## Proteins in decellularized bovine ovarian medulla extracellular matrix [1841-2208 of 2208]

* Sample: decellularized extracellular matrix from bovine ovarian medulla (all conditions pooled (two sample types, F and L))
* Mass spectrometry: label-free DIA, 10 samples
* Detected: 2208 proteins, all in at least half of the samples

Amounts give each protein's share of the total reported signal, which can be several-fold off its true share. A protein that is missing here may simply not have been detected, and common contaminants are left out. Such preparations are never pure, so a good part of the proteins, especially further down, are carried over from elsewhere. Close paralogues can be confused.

rank	gene	protein_name	amount (ppm)	detected_in
1841	PNN	Pinin	11	6/10
1842	SRSF5	SFRS5 protein	11	6/10
1843	SF3A1	Splicing factor 3A subunit 1	11	7/10
1844	NHP2	H/ACA ribonucleoprotein complex subunit 2	11	6/10
1845	RAB5B	RAB5B, member RAS onco family	11	10/10
1846	H2AZ1/H2AZ2	Histone H2A.Z	11	7/10
1847	Ak5	Adenylate kinase isoenzyme 5	10	9/10
1848	FNBP1	Formin binding protein 1	10	7/10
1849	WNT6	Protein Wnt	10	8/10
1850	CD2AP	CD2 associated protein	10	6/10
1851	MAPRE2	Microtubule-associated protein RP/EB family member 2	10	7/10
1852	POLD2	DNA polymerase delta subunit 2	10	6/10
1853	CHMP3	Charged multivesicular body protein 3	10	7/10
1854	BICD2	BICD cargo adaptor 2	10	7/10
1855	NKIRAS2	NFKB inhibitor interacting Ras-like 2	10	8/10
1856	SEC24D	SEC24 homolog D, COPII coat complex component	10	7/10
1857	GSTT2	Glutathione transferase	10	6/10
1858	PRPF4	U4/U6 small nuclear ribonucleoprotein Prp4	10	6/10
1859	MRGPRF	MRGPRF protein	10	6/10
1860	NUP88	Nucleoporin 88	10	8/10
1861	GART	Trifunctional purine biosynthetic protein adenosine-3	10	6/10
1862	FKBP5	Peptidylprolyl isomerase	10	6/10
1863	PPP4R1	Protein phosphatase 4 regulatory subunit 1	10	6/10
1864	C1R	Complement subcomponent C1r	10	6/10
1865	THBS3	Thrombospondin 3	10	7/10
1866	MESD	LRP chaperone MESD	9.9	5/10
1867	THAP11	THAP domain-containing protein 11	9.9	7/10
1868	ITGA3	Integrin alpha-3	9.9	7/10
1869	GLO1	Lactoylglutathione lyase	9.8	7/10
1870	RBBP5	RB binding protein 5, histone lysine methyltransferase complex subunit	9.8	8/10
1871	SMN1	Survival motor neuron protein	9.8	7/10
1872	PRPF38A	Pre-mRNA-splicing factor 38A	9.7	6/10
1873	WTIP	WT1 interacting protein	9.7	5/10
1874	MRE11	Double-strand break repair protein	9.7	5/10
1875	CHORDC1	Cysteine and histidine-rich domain-containing protein 1	9.7	9/10
1876	GPHN	Gephyrin	9.7	8/10
1877	FNTA	Protein farnesyltransferase/geranylgeranyltransferase type-1 subunit alpha	9.7	7/10
1878	REM1	GTP-binding protein	9.6	6/10
1879	KPNA4	Importin subunit alpha	9.6	9/10
1880	NOP2	NOP2 nucleolar protein	9.5	5/10
1881	CHURC1	Protein Churchill	9.5	7/10
1882	NPEPL1	Aminopeptidase-like 1	9.5	7/10
1883	ZBTB20	Zinc finger and BTB domain containing 20	9.5	6/10
1884	TBCC	Tubulin-specific chaperone C	9.4	6/10
1885	PCYOX1	Prenylcysteine oxidase 1	9.4	7/10
1886	CTPS1	CTP synthase	9.4	5/10
1887	LAMC3	Laminin subunit gamma 3	9.3	7/10
1888	JPT2	Jupiter microtubule associated homolog 2	9.3	5/10
1889	RRS1	Ribosome biogenesis regulatory protein homolog	9.3	6/10
1890	STK24	Serine/threonine kinase 24	9.3	6/10
1891	PGPEP1	Pyroglutamyl-peptidase I	9.3	7/10
1892	PTPRU	Protein-tyrosine-phosphatase	9.3	7/10
1893	LOC519737	Sushi domain-containing protein	9.2	7/10
1894	CNOT3	CCR4-NOT transcription complex subunit 3	9.2	6/10
1895	RCN2	Reticulocalbin 2	9.1	5/10
1896	VPS16	Vacuolar protein sorting-associated protein 16 homolog	9.1	7/10
1897	PAPSS2	3'-phosphoadenosine 5'-phosphosulfate synthase 2	9.1	6/10
1898	PPM1G	Protein phosphatase 1G	9.1	6/10
1899	ITSN1	Intersectin 1	9.1	6/10
1900	ANGPTL6	Angiopoietin like 6	9.1	6/10
1901	CCDC93	Coiled-coil domain-containing protein 93	9.1	6/10
1902	PI16	Peptidase inhibitor 16	9.1	6/10
1903	C2	Complement C2	9	6/10
1904	GRSF1	G-rich RNA sequence binding factor 1	9	5/10
1905	SNRNP200	Small nuclear ribonucleoprotein U5 subunit 200	9	5/10
1906	EHD3	EH domain containing 3	9	6/10
1907	ARRB1	Beta-arrestin-1	9	5/10
1908	SSBP3	Single stranded DNA binding protein 3	8.9	7/10
1909	STT3A	Dolichyl-diphosphooligosaccharide--protein glycosyltransferase subunit STT3A	8.9	7/10
1910	HAGH	Hydroxyacylglutathione hydrolase, mitochondrial	8.9	7/10
1911	DHRS4	Dehydrogenase/reductase SDR family member 4	8.9	5/10
1912	PAFAH1B2P68402	Platelet-activating factor acetylhydrolase IB subunit alpha2	8.9	6/10
1913	SSR1	Translocon-associated protein subunit alpha	8.9	6/10
1914	SNX18	Sorting nexin	8.9	7/10
1915	SRRM2	Serine/arginine repetitive matrix 2	8.8	6/10
1916	PPIL4	Peptidyl-prolyl cis-trans isomerase	8.8	6/10
1917	ZNF207	Zinc finger protein 207	8.8	6/10
1918	TSKU	TSKU protein	8.8	7/10
1919	GORASP2	Golgi reassembly stacking protein 2	8.7	7/10
1920	WDR48	WD repeat-containing protein 48	8.7	7/10
1921	TPPP3	Tubulin polymerization-promoting protein family member 3	8.7	6/10
1922	SART1	Spliceosome associated factor 1, recruiter of U4/U6.U5 tri-snRNP	8.7	6/10
1923	TIMP3	Metalloproteinase inhibitor 3	8.7	6/10
1924	XPNPEP3	X-prolyl aminopeptidase 3	8.7	6/10
1925	UGGT1	UDP-glucose glycoprotein glucosyltransferase 1	8.6	6/10
1926	WDR26	WD repeat domain 26	8.6	8/10
1927	IDUA	Alpha-L-iduronidase	8.6	5/10
1928	PPA2	Inorganic diphosphatase	8.6	5/10
1929	UBA5	Ubiquitin-like modifier-activating enzyme 5	8.6	5/10
1930	PHF5A	PHD finger protein 5A	8.6	6/10
1931	RBM8A	RNA-binding protein 8A	8.6	7/10
1932	ACTR1B	Beta-centractin	8.6	6/10
1933	TRIM56	E3 ubiquitin-protein ligase TRIM56	8.5	5/10
1934	PSMD10	Proteasome 26S subunit, non-ATPase 10	8.5	5/10
1935	SRP9	Signal recognition particle 9 kDa protein	8.5	5/10
1936	CALCOCO1	Calcium-binding and coiled-coil domain-containing protein 1	8.5	6/10
1937	CBS	Cystathionine beta-synthase	8.5	6/10
1938	CYFIP1	Cytoplasmic FMR1-interacting protein	8.5	7/10
1939	MCM2	DNA replication licensing factor MCM2	8.5	6/10
1940	LYS	Lysozyme C, non-stomach isozyme	8.5	5/10
1941	AFG3L2	Mitochondrial inner membrane m-AAA protease component AFG3L2	8.5	5/10
1942	TSG101	TSG101 protein	8.5	7/10
1943	SCLY	Selenocysteine lyase	8.4	7/10
1944	CBR3	Carbonyl reductase (NADPH)	8.4	5/10
1945	TRIM5	TRIM	8.4	6/10
1946	PCYT2	Ethanolamine-phosphate cytidylyltransferase	8.4	6/10
1947	MTFR1L	Mitochondrial fission regulator 1-like	8.4	9/10
1948	VWA5A	von Willebrand factor A domain containing 5A	8.4	5/10
1949	SPON2	Spondin 2	8.4	6/10
1950	MGC137099	Hepatitis A virus cellular receptor 1 N-terminal domain containing protein	8.3	5/10
1951	XPC	XPC complex subunit, DNA damage recognition and repair factor	8.3	5/10
1952	AGO2	Protein argonaute-2	8.3	6/10
1953	SELENOP	Selenoprotein P	8.3	7/10
1954	LOC100125939	Chromosome 18 C16orf70 homolog	8.3	6/10
1955	SPIN1	Spindlin 1	8.3	6/10
1956	SIRT5	NAD-dependent protein deacylase sirtuin-5, mitochondrial	8.2	5/10
1957	IRF2BP1	Uncharacterized protein	8.2	6/10
1958	DYNLRB1	Dynein light chain roadblock-type 1	8.2	6/10
1959	PLEKHA5	Pleckstrin homology domain containing A5	8.2	6/10
1960	TLE3	TLE family member 3, transcriptional corepressor	8.1	6/10
1961	RPL13A	Large ribosomal subunit protein uL13	8.1	7/10
1962	PANK4	4'-phosphopantetheine phosphatase	8.1	6/10
1963	POLDIP2	DNA polymerase delta interacting protein 2	8.1	6/10
1964	LLGL1	Lethal(2) giant larvae protein homolog 1	8	7/10
1965	ZFP36L1	ZFP36 ring finger protein like 1	8	5/10
1966	COMMD3	COMM domain-containing protein 3	8	6/10
1967	RAB3D	Ras-related protein Rab-3	8	5/10
1968	PTPRS	Protein-tyrosine-phosphatase	8	6/10
1969	EXOC7	Exocyst complex component 7	7.9	6/10
1970	TMED7	TMED7 protein	7.9	6/10
1971	AP1B1	AP complex subunit beta	7.9	5/10
1972	MYCBP	c-Myc-binding protein	7.8	6/10
1973	IGFBP3	Insulin-like growth factor-binding protein 3	7.8	5/10
1974	TNPO1	Transportin-1	7.7	7/10
1975	UCK1	Uridine-cytidine kinase 1	7.7	8/10
1976	AES	AES protein	7.7	7/10
1977	NMRAL1	NmrA-like family domain-containing protein 1	7.7	5/10
1978	GRHPR	Glyoxylate and hydroxypyruvate reductase	7.7	6/10
1979	MRPS22	Small ribosomal subunit protein mS22	7.7	6/10
1980	AMDHD2	N-acetylglucosamine-6-phosphate deacetylase	7.7	5/10
1981	SNRNP40	U5 small nuclear ribonucleoprotein 40 kDa protein	7.7	5/10
1982	PTK2	Non-specific protein-tyrosine kinase	7.6	7/10
1983	TAPBP	TAP binding protein	7.6	6/10
1984	POSTN	Periostin	7.6	7/10
1985	CAND1	Cullin-associated NEDD8-dissociated protein 1	7.6	6/10
1986	SPATA5	Spermatosis associated 5	7.6	7/10
1987	MAP4K4	Mitogen-activated protein kinase kinase kinase kinase 4	7.5	6/10
1988	WASHC3	WASH complex subunit 3	7.5	7/10
1989	RSF1	Remodeling and spacing factor 1	7.5	6/10
1990	ABCE1	ABCE1 protein	7.5	7/10
1991	CST6	Cystatin E/M	7.5	5/10
1992	POR	NADPH--cytochrome P450 reductase	7.4	6/10
1993	ARHGAP10	Rho GTPase-activating protein 10	7.4	6/10
1994	GLRX5	GLRX5 protein	7.4	5/10
1995	TOMM70	Translocase of outer mitochondrial membrane 70	7.4	7/10
1996	CLPP	ATP-dependent Clp protease proteolytic subunit, mitochondrial	7.4	5/10
1997	CASP7	Caspase 7	7.4	7/10
1998	PLIN4	Perilipin 4	7.4	6/10
1999	RNF31	RBR-type E3 ubiquitin transferase	7.3	5/10
2000	RAB6A	RAB6A, member RAS onco family	7.3	5/10
2001	ISY1	ISY1 splicing factor homolog (S. cerevisiae)	7.3	5/10
2002	CWC27	Spliceosome-associated protein CWC27 homolog	7.2	8/10
2003	HIP1	Huntingtin interacting protein 1	7.2	6/10
2004	SERPINB9	Serpin family B member 9	7.2	5/10
2005	RFLNB	Refilin B	7.2	6/10
2006	VPS37C	VPS37C subunit of ESCRT-I	7.2	6/10
2007	RBP1	Retinol-binding protein 1	7.2	5/10
2008	DAZAP1	DAZ associated protein 1	7.2	6/10
2009	WDR91	WD repeat-containing protein 91	7.1	7/10
2010	NME3	Nucleoside diphosphate kinase	7.1	6/10
2011	MAP2K1	MAP2K1 protein	7.1	6/10
2012	PSMF1	Proteasome inhibitor PI31 subunit	7.1	6/10
2013	MEIS1	Meis homeobox 1	7.1	6/10
2014	CLNS1A	Chloride channel, nucleotide sensitive 1A	7	5/10
2015	HSDL2	Hydroxysteroid dehydrogenase-like protein 2	7	5/10
2016	ARPC1B	Actin-related protein 2/3 complex subunit 1B	7	6/10
2017	A0A3Q1N173	Uncharacterized protein	7	5/10
2018	PRPF8	PRPF8 protein	6.9	6/10
2019	MYZAP	Myocardial zonula adherens protein	6.9	7/10
2020	PITPNC1	Uncharacterized protein	6.9	7/10
2021	LYPLA2	Lysophospholipase 2	6.9	5/10
2022	AP3D1	AP-3 complex subunit delta-1	6.8	6/10
2023	ARHGEF1	Rho guanine nucleotide exchange factor 1	6.8	7/10
2024	NUDCD2	NudC domain containing 2	6.8	6/10
2025	S100A16	Protein S100-A16	6.8	5/10
2026	MRC2	Mannose receptor C type 2	6.8	8/10
2027	PLCB4	1-phosphatidylinositol 4,5-bisphosphate phosphodiesterase beta-4	6.7	7/10
2028	XRN2	5'-3' exoribonuclease	6.7	6/10
2029	PRKACB	cAMP-dependent protein kinase catalytic subunit beta	6.7	6/10
2030	ETFDH	Electron transfer flavoprotein-ubiquinone oxidoreductase, mitochondrial	6.7	6/10
2031	FBXO2	F-box only protein 2	6.7	5/10
2032	RPL37A	Large ribosomal subunit protein eL43	6.7	5/10
2033	AIP	AH receptor-interacting protein	6.6	5/10
2034	GATD1	Glutamine amidotransferase-like class 1 domain-containing protein 1	6.6	6/10
2035	NUDT16	U8 snoRNA-decapping enzyme	6.6	5/10
2036	DPP7	DPP7 protein	6.6	8/10
2037	HDGFL2	HDGF like 2	6.6	6/10
2038	FUBP3	FUBP3 protein	6.6	6/10
2039	TST	Thiosulfate sulfurtransferase	6.5	5/10
2040	NDUFA2	NADH dehydrogenase [ubiquinone] 1 alpha subcomplex subunit 2	6.5	6/10
2041	FKBP3	Peptidyl-prolyl cis-trans isomerase FKBP3	6.5	5/10
2042	SPRYD3	SPRY domain containing 3	6.5	5/10
2043	ENAH	ENAH actin regulator	6.5	5/10
2044	RBM45	RBM45 protein	6.5	8/10
2045	LOC515551	DNA damage inducible 1 homolog 2	6.5	6/10
2046	SMCHD1	Structural maintenance of chromosomes flexible hinge domain containing 1	6.4	5/10
2047	PRPSAP1	Phosphoribosyl pyrophosphate synthase-associated protein 1	6.4	6/10
2048	LAMA1	Laminin subunit alpha 1	6.4	5/10
2049	ZCCHC8	TRAMP-like complex RNA-binding factor ZCCHC8	6.4	5/10
2050	TRADD	Tumor necrosis factor receptor type 1-associated DEATH domain protein	6.4	5/10
2051	GOLGA3	Golgin A3	6.3	5/10
2052	DNAH8	Dynein axonemal heavy chain 8	6.3	6/10
2053	LTF	Lactotransferrin	6.3	5/10
2054	ADH5	Alcohol dehydrogenase class-3	6.2	5/10
2055	USP47	Deubiquitinating enzyme 47	6.2	6/10
2056	SMARCA5	SWI/SNF related, matrix associated, actin dependent regulator of chromatin, subfamily a, member 5	6.2	5/10
2057	H2BC8	Histone H2B	6.2	8/10
2058	NUP133	Nucleoporin 133	6.2	6/10
2059	TRIM65	Tripartite motif containing 65	6.1	5/10
2060	SRC	Tyrosine-protein kinase	6.1	6/10
2061	BZW1	Basic leucine zipper and W2 domains 1	6.1	7/10
2062	DYNLT1	Dynein light chain Tctex-type 1	6.1	5/10
2063	FECH	Ferrochelatase, mitochondrial	6	5/10
2064	RNASE4	Ribonuclease 4	6	5/10
2065	UROD	Uroporphyrinogen decarboxylase	6	6/10
2066	BLOC1S1	Biogenesis of lysosome-related organelles complex 1 subunit 1	6	5/10
2067	DYNC1LI2	Dynein light intermediate chain	6	6/10
2068	SEPTIN3	Neuronal-specific septin-3	6	5/10
2069	LRRFIP1	LRR binding FLII interacting protein 1	5.9	5/10
2070	NDUFB8	NADH dehydrogenase [ubiquinone] 1 beta subcomplex subunit 8, mitochondrial	5.9	5/10
2071	ALDH4A1	Delta-1-pyrroline-5-carboxylate dehydrogenase, mitochondrial	5.9	6/10
2072	VAPA	Vesicle-associated membrane protein-associated protein A	5.9	5/10
2073	PIN4	Peptidyl-prolyl cis-trans isomerase NIMA-interacting 4	5.9	6/10
2074	UNC45A	UNC45A protein	5.8	5/10
2075	PTPRF	Receptor-type tyrosine-protein phosphatase F	5.8	6/10
2076	DDX46	RNA helicase	5.8	9/10
2077	AHNAK2	AHNAK nucleoprotein 2	5.8	6/10
2078	FCHO2	FCH and mu domain containing endocytic adaptor 2	5.7	6/10
2079	PITPNA	Phosphatidylinositol transfer protein alpha isoform	5.7	9/10
2080	Bv2	Dynein axonemal heavy chain 9	5.7	6/10
2081	NDUFC2	NADH dehydrogenase [ubiquinone] 1 subunit C2	5.7	5/10
2082	PGAM5	PGAM family member 5, mitochondrial serine/threonine protein phosphatase	5.7	5/10
2083	LZTFL1	Leucine zipper transcription factor-like protein 1	5.7	5/10
2084	CGNL1	Cingulin like 1	5.7	5/10
2085	ME2	Malic enzyme	5.6	7/10
2086	FLOT2	Flotillin-2	5.6	6/10
2087	ENPEP	Glutamyl aminopeptidase	5.6	6/10
2088	COMMD2	COMM domain containing 2	5.6	6/10
2089	DNAJB4	DnaJ homolog subfamily B member 4	5.6	5/10
2090	SCFD1	Sec1 family domain containing 1	5.5	5/10
2091	LRRC59	Leucine-rich repeat-containing protein 59	5.5	5/10
2092	TOM1L2	Target of myb1 like 2 membrane trafficking protein	5.5	7/10
2093	IFT27	Intraflagellar transport protein 27 homolog	5.5	5/10
2094	CLP1	Polyribonucleotide 5'-hydroxyl-kinase Clp1	5.4	5/10
2095	NDUFV2	NADH dehydrogenase [ubiquinone] flavoprotein 2, mitochondrial	5.4	5/10
2096	CREG1	Cellular repressor of E1A stimulateds 1	5.3	6/10
2097	MEMO1	Protein MEMO1	5.3	5/10
2098	C1QTNF3	Adiponectin M	5.3	7/10
2099	CFL2	Cofilin-2	5.3	5/10
2100	STXBP3	Syntaxin binding protein 3	5.3	5/10
2101	GARS1	Diadenosine tetraphosphate synthetase	5.3	5/10
2102	P3H3	Procollagen-proline 3-dioxygenase	5.3	5/10
2103	COPG2	Coatomer subunit gamma-2	5.2	6/10
2104	RPL35	Large ribosomal subunit protein uL29	5.2	5/10
2105	SARDH	Sarcosine dehydrogenase	5.2	6/10
2106	UBE2D2	Ubiquitin-conjugating enzyme E2 D2	5.1	5/10
2107	MTA1	Metastasis associated 1	5.1	5/10
2108	UMPS	Uridine 5'-monophosphate synthase	5.1	5/10
2109	FUS	RNA-binding protein FUS	5.1	6/10
2110	UBAC1	UBA domain containing 1	5	5/10
2111	CNPY4	Protein canopy homolog 4	5	6/10
2112	SERPINA7	Thyroxine-binding globulin	5	7/10
2113	APOD	Apolipoprotein D	5	6/10
2114	ACIN1	Apoptotic chromatin condensation inducer 1	5	5/10
2115	PHLDB1	Pleckstrin homology like domain family B member 1	5	6/10
2116	BAZ1B	Bromodomain adjacent to zinc finger domain 1B	5	5/10
2117	GPLD1	Phosphatidylinositol-glycan-specific phospholipase D	4.9	6/10
2118	TUBB4A	Tubulin beta-4A chain	4.9	5/10
2119	XPO1	Exportin 1	4.9	5/10
2120	ASPSCR1	ASPSCR1 protein	4.8	6/10
2121	SELENOO	Selenoprotein O	4.8	8/10
2122	ATG16L1	Autophagy related 16 like 1	4.8	5/10
2123	NBAS	NBAS subunit of NRZ tethering complex	4.8	7/10
2124	RBM22	Pre-mRNA-splicing factor RBM22	4.8	5/10
2125	LYPLA1	Acyl-protein thioesterase 1	4.8	6/10
2126	DKC1	DKC1 protein	4.8	6/10
2127	EEFSEC	EEFSEC protein	4.8	6/10
2128	EIF3H	Eukaryotic translation initiation factor 3 subunit H	4.7	6/10
2129	AKR1B1	Aldo-keto reductase family 1 member B1	4.7	5/10
2130	TCERG1	Transcription elongation regulator 1	4.7	5/10
2131	TBC1D4	TBC1 domain family member 4	4.7	5/10
2132	ERP29	Endoplasmic reticulum resident protein 29	4.7	6/10
2133	NPEPPS	Aminopeptidase	4.6	5/10
2134	SRP54	Signal recognition particle subunit SRP54	4.6	7/10
2135	CERT1	Ceramide transfer protein	4.6	6/10
2136	GLIPR2	GLI pathosis related 2	4.6	5/10
2137	WASHC1	WASH complex subunit 1	4.5	5/10
2138	RARRES2	Retinoic acid receptor responder protein 2	4.5	5/10
2139	RNF20	E3 ubiquitin-protein ligase BRE1A	4.4	5/10
2140	EDC4	Enhancer of mRNA-decapping protein 4	4.4	5/10
2141	ARAP1	ArfGAP with RhoGAP domain, ankyrin repeat and PH domain 1	4.4	6/10
2142	DCP1A	5'-(N(7)-methylguanosine 5'-triphospho)-[mRNA] hydrolase	4.4	5/10
2143	CNOT2	CCR4-NOT transcription complex subunit 2	4.3	5/10
2144	STK3	Non-specific serine/threonine protein kinase	4.3	5/10
2145	TRIM2	Tripartite motif-containing protein 2	4.3	5/10
2146	NXN	Nucleoredoxin	4.3	5/10
2147	NCK2	Cytoplasmic protein	4.2	5/10
2148	TXNRD1	Thioredoxin reductase 1, cytoplasmic	4.2	6/10
2149	GMPPA	GDP-mannose pyrophosphorylase A	4.2	5/10
2150	SRSF11	Serine and arginine rich splicing factor 11	4.2	5/10
2151	LETM1	Mitochondrial proton/calcium exchanger protein	4.1	5/10
2152	DDX21	RNA helicase	4.1	5/10
2153	NFKBIE	NFKB inhibitor epsilon	4.1	5/10
2154	IK	IK cytokine	4.1	5/10
2155	NDRG2	Protein NDRG2	4.1	5/10
2156	NRF1	Nuclear respiratory factor 1	4.1	5/10
2157	SNX33	Sorting nexin	4.1	5/10
2158	ADAMTSL1	ADAMTS like 1	4	5/10
2159	DCPS	m7GpppX diphosphatase	4	5/10
2160	ATP2B1	Calcium-transporting ATPase	4	6/10
2161	ARPIN	Arpin	4	5/10
2162	WRNIP1	WRN helicase interacting protein 1	4	5/10
2163	RAB28	Ras-related protein Rab-28	4	6/10
2164	FGF1	Fibroblast growth factor 1	4	7/10
2165	S100A12	Protein S100-A12	3.9	5/10
2166	PPM1L	Protein phosphatase 1L	3.9	5/10
2167	HSPBP1	HSPA (Heat shock 70kDa) binding protein, cytoplasmic cochaperone 1	3.9	5/10
2168	DDRGK1	DDRGK domain-containing protein 1	3.8	6/10
2169	EIF3A	Eukaryotic translation initiation factor 3 subunit A	3.8	6/10
2170	SHARPIN	Sharpin	3.8	6/10
2171	TSC22D1	TSC22 domain family protein 1	3.8	6/10
2172	TBC1D17	TBC1 domain family member 17	3.7	5/10
2173	NNT	NAD(P) transhydrogenase, mitochondrial	3.7	5/10
2174	A0A3Q1M0K4	Histone H2A	3.7	6/10
2175	MARCKSL1	MARCKS-related protein	3.7	6/10
2176	PNPO	Pyridoxine-5'-phosphate oxidase	3.6	5/10
2177	USP14	Ubiquitin carboxyl-terminal hydrolase 14	3.6	5/10
2178	PAK1IP1	p21-activated protein kinase-interacting protein 1	3.6	5/10
2179	EPS15	Epidermal growth factor receptor pathway substrate 15	3.5	5/10
2180	PSMG2	Proteasome assembly chaperone 2	3.4	5/10
2181	SNX27	Sorting nexin-27	3.4	5/10
2182	DIABLO	Diablo homolog, mitochondrial	3.4	5/10
2183	RPL28	Large ribosomal subunit protein eL28	3.3	5/10
2184	CARM1	Coactivator-associated arginine methyltransferase 1	3.3	6/10
2185	NUP93	Nuclear pore complex protein Nup93	3.3	5/10
2186	EPB42	Protein 4.2	3.3	5/10
2187	GNPDA2	Glucosamine-6-phosphate deaminase 2	3.3	5/10
2188	GFUS	GDP-4-keto-6-deoxy-D-mannose-3,5-epimerase-4-reductase	3.2	6/10
2189	HUWE1	HECT-type E3 ubiquitin transferase	3.2	7/10
2190	ENOPH1	Enolase-phosphatase E1	3.2	6/10
2191	COQ9	Ubiquinone biosynthesis protein COQ9, mitochondrial	3.1	5/10
2192	PDE6D	Retinal rod rhodopsin-sensitive cGMP 3',5'-cyclic phosphodiesterase subunit delta	3.1	5/10
2193	THBD	Thrombomodulin	3.1	6/10
2194	OGT	O-GlcNAc transferase subunit p110	3	5/10
2195	DDX50	RNA helicase	2.8	5/10
2196	HMGB3	High mobility group protein B3	2.8	5/10
2197	IPO4	Importin 4	2.8	6/10
2198	NFYB	Nuclear transcription factor Y subunit beta	2.7	5/10
2199	Q32KM2	Protein C10	2.6	5/10
2200	LONP1	Lon protease homolog, mitochondrial	2.5	5/10
2201	CETN3	Centrin 3	2.2	5/10
2202	GID8	Glucose-induced degradation protein 8 homolog	2.2	5/10
2203	LIMD1	LIM domain-containing protein 1	2.1	6/10
2204	TECR	Very-long-chain enoyl-CoA reductase	2	6/10
2205	CFD	Complement factor D	2	5/10
2206	EHBP1L1	EH domain binding protein 1 like 1	1.9	5/10
2207	ARL6IP5	PRA1 family protein 3	1.6	5/10
2208	NDE1	NudE neurodevelopment protein 1	0.79	5/10